Title: A0A8D0K5U4, Electron transfer flavoprotein subunit alpha in Sus scrofa

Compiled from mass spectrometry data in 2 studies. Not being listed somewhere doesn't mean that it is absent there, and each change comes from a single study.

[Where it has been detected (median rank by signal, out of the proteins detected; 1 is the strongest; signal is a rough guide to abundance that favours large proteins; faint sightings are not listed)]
- vocal fold [rank 240 of 1600 (1 study)]
- pituitary gland [rank 590 of 6400 (1 study)]
- small intestine submucosa [rank 870 of 1300 (1 study)]